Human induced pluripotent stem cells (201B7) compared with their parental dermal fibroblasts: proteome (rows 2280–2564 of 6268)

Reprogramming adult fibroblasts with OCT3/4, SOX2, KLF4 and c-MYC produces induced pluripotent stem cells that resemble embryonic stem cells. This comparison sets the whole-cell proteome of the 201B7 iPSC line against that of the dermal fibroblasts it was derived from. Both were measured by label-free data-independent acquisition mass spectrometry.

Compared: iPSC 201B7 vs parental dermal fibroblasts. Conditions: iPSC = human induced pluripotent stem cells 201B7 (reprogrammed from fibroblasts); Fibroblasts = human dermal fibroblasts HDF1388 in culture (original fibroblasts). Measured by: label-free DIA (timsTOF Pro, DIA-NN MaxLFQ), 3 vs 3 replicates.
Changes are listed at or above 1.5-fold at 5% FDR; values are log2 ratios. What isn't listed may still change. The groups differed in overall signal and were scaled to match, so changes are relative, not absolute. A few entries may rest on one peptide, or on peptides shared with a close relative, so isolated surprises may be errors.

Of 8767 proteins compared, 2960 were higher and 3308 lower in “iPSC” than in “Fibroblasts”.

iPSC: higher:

| Gene | Accession | Description | Log2 ratio | Consistent replicates |
| --- | --- | --- | --- | --- |
| CDK5RAP1 | Q96SZ6 | Mitochondrial tRNA methylthiotransferase CDK5RAP1 | +1.9 | 3/3 |
| PIR | O00625 | Pirin | +1.9 | 3/3 |
| PKP4 | Q99569 | Plakophilin-4 | +1.9 | 3/3 |
| PRPF39 | Q86UA1 | Pre-mRNA-processing factor 39 | +1.9 | 3/3 |
| HVCN1 | Q96D96 | Voltage-gated hydrogen channel 1 | +1.8 | 3/3 |
| NUDT16L1 | Q9BRJ7 | Tudor-interacting repair regulator protein | +1.8 | 3/3 |
| USP10 | Q14694 | Ubiquitin carboxyl-terminal hydrolase 10 | +1.8 | 3/3 |
| POMP | Q9Y244 | Proteasome maturation protein | +1.8 | 3/3 |
| SRSF5 | Q13243 | Serine/arginine-rich splicing factor 5 | +1.8 | 3/3 |
| OLFML3 | Q9NRN5 | Olfactomedin-like protein 3 | +1.8 | 3/3 |
| CHRAC1 | Q9NRG0 | Chromatin accessibility complex protein 1 | +1.8 | 3/3 |
| GLE1 | Q53GS7 | mRNA export factor GLE1 | +1.8 | 3/3 |
| RBM23 | Q86U06 | Probable RNA-binding protein 23 | +1.8 | 3/3 |
| ULK3 | Q6PHR2 | Serine/threonine-protein kinase ULK3 | +1.8 | 3/3 |
| ZKSCAN8 | Q15776 | Zinc finger protein with KRAB and SCAN domains 8 | +1.8 | 3/3 |
| KDM4A | O75164 | Lysine-specific demethylase 4A | +1.8 | 3/3 |
| AS3MT | Q9HBK9 | Arsenite methyltransferase | +1.8 | 3/3 |
| UTP14A | Q9BVJ6 | U3 small nucleolar RNA-associated protein 14 homolog A | +1.8 | 3/3 |
| PDCD11 | Q14690 | Protein RRP5 homolog | +1.8 | 3/3 |
| LDB1 | Q86U70 | LIM domain-binding protein 1 | +1.8 | 3/3 |
| SMARCE1 | Q969G3 | SWI/SNF-related matrix-associated actin-dependent regulator of chromatin subfamily E member 1 | +1.8 | 3/3 |
| LRRC42 | Q9Y546 | Leucine-rich repeat-containing protein 42 | +1.8 | 3/3 |
| SPATA33 | Q96N06 | Spermatogenesis-associated protein 33 | +1.8 | 3/3 |
| EXTL2 | Q9UBQ6 | Exostosin-like 2 | +1.8 | 3/3 |
| JADE3 | Q92613 | Protein Jade-3 | +1.8 | 3/3 |
| POGZ | Q7Z3K3 | Pogo transposable element with ZNF domain | +1.8 | 3/3 |
| ACACA | Q13085 | Acetyl-CoA carboxylase 1 | +1.8 | 3/3 |
| MLH1 | P40692 | DNA mismatch repair protein Mlh1 | +1.8 | 3/3 |
| GMPS | P49915 | GMP synthase [glutamine-hydrolyzing] | +1.8 | 3/3 |
| TTC27 | Q6P3X3 | Tetratricopeptide repeat protein 27 | +1.8 | 3/3 |
| ZMIZ2 | Q8NF64 | Zinc finger MIZ domain-containing protein 2 | +1.8 | 3/3 |
| PLEKHG2 | Q9H7P9 | Pleckstrin homology domain-containing family G member 2 | +1.8 | 3/3 |
| UPF3B | Q9BZI7 | Regulator of nonsense transcripts 3B | +1.8 | 3/3 |
| INPP5B | P32019 | Type II inositol 1,4,5-trisphosphate 5-phosphatase | +1.8 | 3/3 |
| HPF1 | Q9NWY4 | Histone PARylation factor 1 | +1.8 | 3/3 |
| ZFC3H1 | O60293 | Zinc finger C3H1 domain-containing protein | +1.8 | 3/3 |
| SDE2 | Q6IQ49 | Splicing regulator SDE2 | +1.8 | 3/3 |
| SPTY2D1 | Q68D10 | Protein SPT2 homolog | +1.8 | 3/3 |
| POLR3C | Q9BUI4 | DNA-directed RNA polymerase III subunit RPC3 | +1.8 | 3/3 |
| ZHX2 | Q9Y6X8 | Zinc fingers and homeoboxes protein 2 | +1.8 | 3/3 |
| PHF1 | O43189 | PHD finger protein 1 | +1.8 | 3/3 |
| ATF7IP | Q6VMQ6 | Activating transcription factor 7-interacting protein 1 | +1.8 | 3/3 |
| KLHL26 | Q53HC5 | Kelch-like protein 26 | +1.8 | 3/3 |
| MIEF1 | L0R8F8 | Mitochondrial ribosome and complex I assembly factor AltMIEF1 | +1.8 | 3/3 |
| NIFK | Q9BYG3 | MKI67 FHA domain-interacting nucleolar phosphoprotein | +1.8 | 3/3 |
| UTP11 | Q9Y3A2 | Probable U3 small nucleolar RNA-associated protein 11 | +1.8 | 3/3 |
| BLMH | Q13867 | Bleomycin hydrolase | +1.8 | 3/3 |
| APOBEC3B | Q9UH17 | DNA dC->dU-editing enzyme APOBEC-3B | +1.8 | 3/3 |
| CWC27 | Q6UX04 | Spliceosome-associated protein CWC27 homolog | +1.8 | 3/3 |
| SREK1 | Q8WXA9 | Splicing regulatory glutamine/lysine-rich protein 1 | +1.8 | 3/3 |
| PELP1 | Q8IZL8 | Proline-, glutamic acid- and leucine-rich protein 1 | +1.8 | 3/3 |
| DNAJC2 | Q99543 | DnaJ homolog subfamily C member 2 | +1.8 | 3/3 |
| MYO7B | Q6PIF6 | Unconventional myosin-VIIb | +1.8 | 3/3 |
| DDX52 | Q9Y2R4 | Probable ATP-dependent RNA helicase DDX52 | +1.8 | 3/3 |
| ERCC2 | P18074 | General transcription and DNA repair factor IIH helicase subunit XPD | +1.8 | 3/3 |
| DRD2 | P14416 | D(2) dopamine receptor | +1.8 | 3/3 |
| GNL2 | Q13823 | Nucleolar GTP-binding protein 2 | +1.8 | 3/3 |
| AAMP | Q13685 | Angio-associated migratory cell protein | +1.8 | 3/3 |
| WDR12 | Q9GZL7 | Ribosome biogenesis protein WDR12 | +1.8 | 3/3 |
| DHPS | P49366 | Deoxyhypusine synthase | +1.8 | 3/3 |
| RPL28 | P46779 | Large ribosomal subunit protein eL28 | +1.8 | 3/3 |
| TTC33 | Q6PID6 | Tetratricopeptide repeat protein 33 | +1.8 | 3/3 |
| WWP2 | O00308 | NEDD4-like E3 ubiquitin-protein ligase WWP2 | +1.8 | 3/3 |
| SUPT4H1 | P63272 | Transcription elongation factor SPT4 | +1.8 | 3/3 |
| CDKAL1 | Q5VV42 | Threonylcarbamoyladenosine tRNA methylthiotransferase | +1.8 | 3/3 |
| MAP2K6 | P52564 | Dual specificity mitogen-activated protein kinase kinase 6 | +1.8 | 3/3 |
| NIPBL | Q6KC79 | Nipped-B-like protein | +1.8 | 3/3 |
| RBBP6 | Q7Z6E9 | E3 ubiquitin-protein ligase RBBP6 | +1.8 | 3/3 |
| AGPAT5 | Q9NUQ2 | 1-acyl-sn-glycerol-3-phosphate acyltransferase epsilon | +1.7 | 3/3 |
| RBBP7 | Q16576 | Histone-binding protein RBBP7 | +1.7 | 3/3 |
| ELAC2 | Q9BQ52 | Zinc phosphodiesterase ELAC protein 2 | +1.7 | 3/3 |
| RPS6KB2 | Q9UBS0 | Ribosomal protein S6 kinase beta-2 | +1.7 | 3/3 |

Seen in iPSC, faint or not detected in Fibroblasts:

| Gene | Protein id | Description | Replicates detected |
| --- | --- | --- | --- |
| CCDC174 | Q6PII3 | Coiled-coil domain-containing protein 174 | 3/3 |
| JPH1 | Q9HDC5 | Junctophilin-1 | 3/3 |
| CFAP52 | Q8N1V2 | Cilia- and flagella-associated protein 52 | 3/3 |
| ATPSCKMT | Q6P4H8 | ATP synthase subunit C lysine N-methyltransferase | 3/3 |
| ASCL4 | Q6XD76 | Achaete-scute homolog 4 | 3/3 |
| RNF4 | P78317 | E3 ubiquitin-protein ligase RNF4 | 3/3 |
| LRAT | O95237 | Lecithin retinol acyltransferase | 3/3 |
| NDUFC1 | O43677 | NADH dehydrogenase [ubiquinone] 1 subunit C1, mitochondrial | 3/3 |
| ATAD2B | Q9ULI0 | ATPase family AAA domain-containing protein 2B | 3/3 |
| ZNF625 | Q96I27 | Zinc finger protein 625 | 3/3 |
| ZNF66 | Q6ZN08 | Zinc finger protein 66 | 3/3 |
| MITD1 | Q8WV92 | MIT domain-containing protein 1 | 3/3 |
| TMEM255A | Q5JRV8 | Transmembrane protein 255A | 3/3 |
| ABLIM1 | O14639 | Actin-binding LIM protein 1 | 3/3 |
| BRCA1 | P38398 | Breast cancer type 1 susceptibility protein | 3/3 |
| E2F7 | Q96AV8 | Transcription factor E2F7 | 3/3 |
| SH3GL2 | Q99962 | Endophilin-A1 | 3/3 |
| PKIB | Q9C010 | cAMP-dependent protein kinase inhibitor beta | 3/3 |
| DNAH14 | Q0VDD8 | Dynein axonemal heavy chain 14 | 3/3 |
| ACVR2B | Q13705 | Activin receptor type-2B | 3/3 |
| EPHX3 | Q9H6B9 | Epoxide hydrolase 3 | 3/3 |
| IGFBPL1 | Q8WX77 | Insulin-like growth factor-binding protein-like 1 | 3/3 |
| ALKBH1 | Q13686 | Nucleic acid dioxygenase ALKBH1 | 3/3 |
| ALDH5A1 | P51649 | Succinate-semialdehyde dehydrogenase, mitochondrial | 3/3 |
| ZNF90 | Q03938 | Zinc finger protein 90 | 3/3 |
| PARD6G | Q9BYG4 | Partitioning defective 6 homolog gamma | 3/3 |
| SUPT3H | O75486 | Transcription initiation protein SPT3 homolog | 3/3 |
| ESPL1 | Q14674 | Separin | 3/3 |
| RTN4RL2 | Q86UN3 | Reticulon-4 receptor-like 2 | 3/3 |
| MARK1 | Q9P0L2 | Serine/threonine-protein kinase MARK1 | 3/3 |
| CCDC77 | Q9BR77 | Coiled-coil domain-containing protein 77 | 3/3 |
| LINGO1 | Q96FE5 | Leucine-rich repeat and immunoglobulin-like domain-containing nogo receptor-interacting protein 1 | 3/3 |
| MPND | Q8N594 | MPN domain-containing protein | 3/3 |
| SH3BGR | P55822 | SH3 domain-binding glutamic acid-rich protein | 3/3 |
| TAF9B | Q9HBM6 | Transcription initiation factor TFIID subunit 9B | 3/3 |
| FGD6 | Q6ZV73 | FYVE, RhoGEF and PH domain-containing protein 6 | 3/3 |
| TRAF4 | Q9BUZ4 | TNF receptor-associated factor 4 | 3/3 |
| FBXW4 | P57775 | F-box/WD repeat-containing protein 4 | 3/3 |
| TMEFF1 | Q8IYR6 | Tomoregulin-1 | 3/3 |
| ATP1A3 | P13637 | Sodium/potassium-transporting ATPase subunit alpha-3 | 3/3 |
| ZNF3 | P17036 | Zinc finger protein 3 | 3/3 |
| PABPC1L | Q4VXU2 | Polyadenylate-binding protein 1-like | 3/3 |
| PLEKHS1 | Q5SXH7 | Pleckstrin homology domain-containing family S member 1 | 3/3 |
| COMTD1 | Q86VU5 | Catechol O-methyltransferase domain-containing protein 1 | 3/3 |
| PFKFB4 | Q16877 | 6-phosphofructo-2-kinase/fructose-2,6-bisphosphatase 4 | 3/3 |
| TEX30 | Q5JUR7 | Testis-expressed protein 30 | 3/3 |
| MFSD3 | Q96ES6 | Major facilitator superfamily domain-containing protein 3 | 3/3 |
| IPP | Q9Y573 | Actin-binding protein IPP | 3/3 |
| ZNRF1 | Q8ND25 | E3 ubiquitin-protein ligase ZNRF1 | 3/3 |
| BRSK2 | Q8IWQ3 | Serine/threonine-protein kinase BRSK2 | 3/3 |
| TESC | Q96BS2 | Calcineurin B homologous protein 3 | 3/3 |
| ZBTB48 | P10074 | Zinc finger and BTB domain-containing protein 48 | 3/3 |
| SLC25A29 | Q8N8R3 | Mitochondrial basic amino acids transporter | 3/3 |
| NOS1AP | O75052 | Carboxyl-terminal PDZ ligand of neuronal nitric oxide synthase protein | 3/3 |
| SIGIRR | Q6IA17 | Single Ig IL-1-related receptor | 3/3 |
| PRRG3 | Q9BZD7 | Transmembrane gamma-carboxyglutamic acid protein 3 | 3/3 |
| SH3BGRL2 | Q9UJC5 | SH3 domain-binding glutamic acid-rich-like protein 2 | 3/3 |
| FBP1 | P09467 | Fructose-1,6-bisphosphatase 1 | 3/3 |
| ZNF507 | Q8TCN5 | Zinc finger protein 507 | 3/3 |
| BARD1 | Q99728 | BRCA1-associated RING domain protein 1 | 3/3 |
| LRRC3 | Q9BY71 | Leucine-rich repeat-containing protein 3 | 3/3 |
| PRSS8 | Q16651 | Prostasin | 3/3 |
| APBA2 | Q99767 | Amyloid-beta A4 precursor protein-binding family A member 2 | 3/3 |
| RND2 | P52198 | Rho-related GTP-binding protein RhoN | 3/3 |
| USF1 | P22415 | Upstream stimulatory factor 1 | 3/3 |
| SUV39H2 | Q9H5I1 | Histone-lysine N-methyltransferase SUV39H2 | 3/3 |
| MPP2 | Q14168 | MAGUK p55 subfamily member 2 | 3/3 |
| NUDT10 | Q8NFP7 | Diphosphoinositol polyphosphate phosphohydrolase 3-alpha | 3/3 |
| ING4 | Q9UNL4 | Inhibitor of growth protein 4 | 3/3 |
| GPBP1 | Q86WP2 | Vasculin | 3/3 |
| CERS1 | P27544 | Ceramide synthase 1 | 3/3 |

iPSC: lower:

| Gene | Accession | Name | Log2 ratio | Consistent replicates |
| --- | --- | --- | --- | --- |
| SLC17A5 | Q9NRA2 | Sialin | -2.4 | 3/3 |
| EFHD2 | Q96C19 | EF-hand domain-containing protein D2 | -2.4 | 3/3 |
| A4GALT | Q9NPC4 | Lactosylceramide 4-alpha-galactosyltransferase | -2.4 | 3/3 |
| NUP214 | P35658 | Nuclear pore complex protein Nup214 | -2.4 | 3/3 |
| GLCE | O94923 | D-glucuronyl C5-epimerase | -2.4 | 2/2 |
| PPA2 | Q9H2U2 | Inorganic pyrophosphatase 2, mitochondrial | -2.4 | 3/3 |
| UBL3 | O95164 | Ubiquitin-like protein 3 | -2.4 | 3/3 |
| CRAMP1 | Q96RY5 | Protein cramped-like | -2.4 | 2/2 |
| RETSAT | Q6NUM9 | All-trans-retinol 13,14-reductase | -2.3 | 3/3 |
| FARP1 | Q9Y4F1 | FERM, ARHGEF and pleckstrin domain-containing protein 1 | -2.3 | 3/3 |
| LAMTOR4 | Q0VGL1 | Ragulator complex protein LAMTOR4 | -2.3 | 3/3 |
| SIGMAR1 | Q99720 | Sigma non-opioid intracellular receptor 1 | -2.3 | 3/3 |
| ARL2BP | Q9Y2Y0 | ADP-ribosylation factor-like protein 2-binding protein | -2.3 | 3/3 |
| SYNJ1 | O43426 | Synaptojanin-1 | -2.3 | 3/3 |
| HABP4 | Q5JVS0 | Intracellular hyaluronan-binding protein 4 | -2.3 | 3/3 |
| ERGIC1 | Q969X5 | Endoplasmic reticulum-Golgi intermediate compartment protein 1 | -2.3 | 3/3 |
| TFPI2 | P48307 | Tissue factor pathway inhibitor 2 | -2.3 | 2/2 |
| PSMB8 | P28062 | Proteasome subunit beta type-8 | -2.3 | 3/3 |
| ZMYM6 | O95789 | Zinc finger MYM-type protein 6 | -2.3 | 3/3 |
| SLC25A6 | P12236 | ADP/ATP translocase 3 | -2.3 | 3/3 |
| NFATC4 | Q14934 | Nuclear factor of activated T-cells, cytoplasmic 4 | -2.3 | 3/3 |
| DGUOK | Q16854 | Deoxyguanosine kinase, mitochondrial | -2.3 | 3/3 |
| PRKCSH | P14314 | Glucosidase 2 subunit beta | -2.3 | 3/3 |
| NNT | Q13423 | NAD(P) transhydrogenase, mitochondrial | -2.3 | 3/3 |
| MT1F | P04733 | Metallothionein-1F | -2.3 | 3/3 |
| PLBD2 | Q8NHP8 | Putative phospholipase B-like 2 | -2.3 | 3/3 |
| TMEM242 | Q9NWH2 | Transmembrane protein 242 | -2.3 | 3/3 |
| RNF146 | Q9NTX7 | E3 ubiquitin-protein ligase RNF146 | -2.3 | 3/3 |
| GNE | Q9Y223 | Bifunctional UDP-N-acetylglucosamine 2-epimerase/N-acetylmannosamine kinase | -2.3 | 3/3 |
| ELAPOR2 | A8MWY0 | Endosome/lysosome-associated apoptosis and autophagy regulator family member 2 | -2.3 | 2/2 |
| PLEKHO2 | Q8TD55 | Pleckstrin homology domain-containing family O member 2 | -2.3 | 3/3 |
| SYNJ2 | O15056 | Synaptojanin-2 | -2.3 | 3/3 |
| YIF1A | O95070 | Protein YIF1A | -2.3 | 3/3 |
| HSPA4L | O95757 | Heat shock 70 kDa protein 4L | -2.3 | 3/3 |
| MROH1 | Q8NDA8 | Maestro heat-like repeat-containing protein family member 1 | -2.3 | 3/3 |
| ACSM5 | Q6NUN0 | Acyl-coenzyme A synthetase ACSM5, mitochondrial | -2.3 | 3/3 |
| F2R | P25116 | Proteinase-activated receptor 1 | -2.3 | 3/3 |
| GSTO1 | P78417 | Glutathione S-transferase omega-1 | -2.3 | 3/3 |
| AMPD3 | Q01432 | AMP deaminase 3 | -2.3 | 3/3 |
| S100A11 | P31949 | Protein S100-A11 | -2.3 | 3/3 |
| CPAP | Q9HC77 | Centrosomal P4.1-associated protein | -2.3 | 3/3 |
| IFIT5 | Q13325 | Interferon-induced protein with tetratricopeptide repeats 5 | -2.3 | 3/3 |
| PPP1R3D | O95685 | Protein phosphatase 1 regulatory subunit 3D | -2.3 | 3/3 |
| DIP2C | Q9Y2E4 | Disco-interacting protein 2 homolog C | -2.3 | 3/3 |
| CIAO3 | Q9H6Q4 | Cytosolic iron-sulfur assembly component 3 | -2.3 | 3/3 |
| VPS26B | Q4G0F5 | Vacuolar protein sorting-associated protein 26B | -2.3 | 3/3 |
| PRAF2 | O60831 | PRA1 family protein 2 | -2.3 | 3/3 |
| WDR47 | O94967 | WD repeat-containing protein 47 | -2.3 | 3/3 |
| LEPROT | O15243 | Leptin receptor gene-related protein | -2.3 | 3/3 |
| HMOX1 | P09601 | Heme oxygenase 1 | -2.3 | 3/3 |
| NAGLU | P54802 | Alpha-N-acetylglucosaminidase | -2.3 | 3/3 |
| ZNFX1 | Q9P2E3 | NFX1-type zinc finger-containing protein 1 | -2.3 | 3/3 |
| C19orf47 | Q8N9M1 | Uncharacterized protein C19orf47 | -2.3 | 3/3 |
| BMP2K | Q9NSY1 | BMP-2-inducible protein kinase | -2.3 | 3/3 |
| MBOAT2 | Q6ZWT7 | Membrane-bound glycerophospholipid O-acyltransferase 2 | -2.3 | 3/3 |
| P3H1 | Q32P28 | Prolyl 3-hydroxylase 1 | -2.3 | 3/3 |
| CCNDBP1 | O95273 | Cyclin-D1-binding protein 1 | -2.3 | 3/3 |
| PTK7 | Q13308 | Inactive tyrosine-protein kinase 7 | -2.3 | 3/3 |
| KLHL22 | Q53GT1 | Kelch-like protein 22 | -2.3 | 3/3 |
| TAOK3 | Q9H2K8 | Serine/threonine-protein kinase TAO3 | -2.3 | 3/3 |
| SEC14L2 | O76054 | SEC14-like protein 2 | -2.3 | 3/3 |
| PRKACA | P17612 | cAMP-dependent protein kinase catalytic subunit alpha | -2.3 | 3/3 |
| LBH | Q53QV2 | Protein LBH | -2.3 | 3/3 |
| S1PR2 | O95136 | Sphingosine 1-phosphate receptor 2 | -2.3 | 3/3 |
| IRS1 | P35568 | Insulin receptor substrate 1 | -2.3 | 3/3 |
| GLB1 | P16278 | Beta-galactosidase | -2.2 | 3/3 |
| ABCC4 | O15439 | ATP-binding cassette sub-family C member 4 | -2.2 | 3/3 |
| MIEN1 | Q9BRT3 | Migration and invasion enhancer 1 | -2.2 | 3/3 |
| ANKRD35 | Q8N283 | Ankyrin repeat domain-containing protein 35 | -2.2 | 3/3 |
| TMEM43 | Q9BTV4 | Transmembrane protein 43 | -2.2 | 3/3 |
| P3H4 | Q92791 | Endoplasmic reticulum protein SC65 | -2.2 | 3/3 |

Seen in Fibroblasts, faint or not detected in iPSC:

| Gene | Protein id | Description | Replicates detected |
| --- | --- | --- | --- |
| TDRD12 | Q587J7 | Putative ATP-dependent RNA helicase TDRD12 | 3/3 |
| KLHL21 | Q9UJP4 | Kelch-like protein 21 | 3/3 |
| ALDH1A3 | P47895 | Retinaldehyde dehydrogenase 3 | 3/3 |
| STK17A | Q9UEE5 | Serine/threonine-protein kinase 17A | 3/3 |
| LIX1L | Q8IVB5 | LIX1-like protein | 3/3 |
| DAPK2 | Q9UIK4 | Death-associated protein kinase 2 | 3/3 |
| ZDHHC1 | Q8WTX9 | Palmitoyltransferase ZDHHC1 | 3/3 |
| SLC26A3 | P40879 | Chloride anion exchanger | 3/3 |
| WDR17 | Q8IZU2 | WD repeat-containing protein 17 | 3/3 |
| ABCA2 | Q9BZC7 | ATP-binding cassette sub-family A member 2 | 3/3 |
| GOLGA6L2 | Q8N9W4 | Golgin subfamily A member 6-like protein 2 | 3/3 |
| RHOBTB3 | O94955 | Rho-related BTB domain-containing protein 3 | 3/3 |
| YAF2 | Q8IY57 | YY1-associated factor 2 | 3/3 |
| SHBG | P04278 | Sex hormone-binding globulin | 3/3 |
| ROBO2 | Q9HCK4 | Roundabout homolog 2 | 3/3 |
| CCDC102A | Q96A19 | Coiled-coil domain-containing protein 102A | 3/3 |
| ADAMTS1 | Q9UHI8 | A disintegrin and metalloproteinase with thrombospondin motifs 1 | 3/3 |
| TWIST2 | Q8WVJ9 | Twist-related protein 2 | 3/3 |
| ITGB1BP1 | O14713 | Integrin beta-1-binding protein 1 | 3/3 |
| TP53INP2 | Q8IXH6 | Tumor protein p53-inducible nuclear protein 2 | 3/3 |
| TRIM35 | Q9UPQ4 | E3 ubiquitin-protein ligase TRIM35 | 3/3 |
| TRPS1 | Q9UHF7 | Zinc finger transcription factor Trps1 | 3/3 |
| C1QTNF1 | Q9BXJ1 | Complement C1q tumor necrosis factor-related protein 1 | 3/3 |
| ITGA9 | Q13797 | Integrin alpha-9 | 3/3 |
| FOSL1 | P15407 | Fos-related antigen 1 | 3/3 |
| ZFR2 | Q9UPR6 | Zinc finger RNA-binding protein 2 | 3/3 |
| SLC46A3 | Q7Z3Q1 | Lysosomal proton-coupled steroid conjugate and bile acid symporter SLC46A3 | 3/3 |
| EPM2A | O95278 | Laforin | 3/3 |
| LRMDA | Q9H2I8 | Leucine-rich melanocyte differentiation-associated protein | 3/3 |
| KCTD7 | Q96MP8 | BTB/POZ domain-containing protein KCTD7 | 3/3 |
| ADAMTS13 | Q76LX8 | A disintegrin and metalloproteinase with thrombospondin motifs 13 | 3/3 |
| GSTM5 | P46439 | Glutathione S-transferase Mu 5 | 3/3 |
| ZNF321P | Q8N8H1 | Putative protein ZNF321 | 3/3 |
| SLC7A14 | Q8TBB6 | Solute carrier family 7 member 14 | 3/3 |
| USPL1 | Q5W0Q7 | SUMO-specific isopeptidase USPL1 | 3/3 |
| ADAMTS2 | O95450 | A disintegrin and metalloproteinase with thrombospondin motifs 2 | 3/3 |
| OGN | P20774 | Mimecan | 3/3 |
| ZSCAN5B | A6NJL1 | Zinc finger and SCAN domain-containing protein 5B | 3/3 |
| VSTM4 | Q8IW00 | V-set and transmembrane domain-containing protein 4 | 3/3 |
| MBOAT1 | Q6ZNC8 | Membrane-bound glycerophospholipid O-acyltransferase 1 | 3/3 |
| MYO3B | Q8WXR4 | Myosin-IIIb | 3/3 |
| TCEA3 | O75764 | Transcription elongation factor A protein 3 | 3/3 |
| RBL2 | Q08999 | Retinoblastoma-like protein 2 | 3/3 |
| MAST4 | O15021 | Microtubule-associated serine/threonine-protein kinase 4 | 3/3 |
| IGFALS | P35858 | Insulin-like growth factor-binding protein complex acid labile subunit | 3/3 |
| PRKG2 | Q13237 | cGMP-dependent protein kinase 2 | 3/3 |
| DACT3 | Q96B18 | Dapper homolog 3 | 3/3 |
| RRAD | P55042 | GTP-binding protein RAD | 3/3 |
| BACE1 | P56817 | Beta-secretase 1 | 3/3 |
| FMO5 | P49326 | Flavin-containing monooxygenase 5 | 3/3 |
| APBA1 | Q02410 | Amyloid-beta A4 precursor protein-binding family A member 1 | 3/3 |
| CPNE7 | Q9UBL6 | Copine-7 | 3/3 |
| HACD4 | Q5VWC8 | Very-long-chain (3R)-3-hydroxyacyl-CoA dehydratase 4 | 3/3 |
| IDNK | Q5T6J7 | Probable gluconokinase | 3/3 |
| ASPA | P45381 | Aspartoacylase | 3/3 |
| C11orf96 | Q7Z7L8 | Uncharacterized protein C11orf96 | 3/3 |
| ALG14 | Q96F25 | UDP-N-acetylglucosamine transferase subunit ALG14 | 3/3 |
| NEMP2 | A6NFY4 | Nuclear envelope integral membrane protein 2 | 3/3 |
| CSDC2 | Q9Y534 | Cold shock domain-containing protein C2 | 3/3 |
| RELL1 | Q8IUW5 | RELT-like protein 1 | 3/3 |
| SLC22A8 | Q8TCC7 | Organic anion transporter 3 | 3/3 |
| LRRK2 | Q5S007 | Leucine-rich repeat serine/threonine-protein kinase 2 | 3/3 |
| KIAA0513 | O60268 | Uncharacterized protein KIAA0513 | 3/3 |
| LAMA2 | P24043 | Laminin subunit alpha-2 | 3/3 |
| ARID5B | Q14865 | AT-rich interactive domain-containing protein 5B | 3/3 |
| SLC1A1 | P43005 | Excitatory amino acid transporter 3 | 3/3 |
| SLC9B2 | Q86UD5 | Sodium/hydrogen exchanger 9B2 | 3/3 |
| RIN3 | Q8TB24 | Ras and Rab interactor 3 | 3/3 |
| RCAN1 | P53805 | Calcipressin-1 | 3/3 |
| EFCAB10 | A6NFE3 | EF-hand calcium-binding domain-containing protein 10 | 3/3 |
| TMEM267 | Q0VDI3 | Transmembrane protein 267 | 3/3 |